# RPAP3 RNA polymerase II associated protein 3 in Equus caballus [ENSECAP00000017697]

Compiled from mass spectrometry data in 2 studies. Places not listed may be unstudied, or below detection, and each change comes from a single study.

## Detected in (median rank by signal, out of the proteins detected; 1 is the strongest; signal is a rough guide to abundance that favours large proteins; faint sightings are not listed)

- right atrium | no. 2800 of 4800 (1 study)
- right ventricle | no. 2800 of 4600 (1 study)
- left ventricle | no. 2800 of 4500 (1 study)
- left atrium | no. 2900 of 4500 (1 study)
- superficial digital flexor tendon | no. 3100 of 4600 (1 study)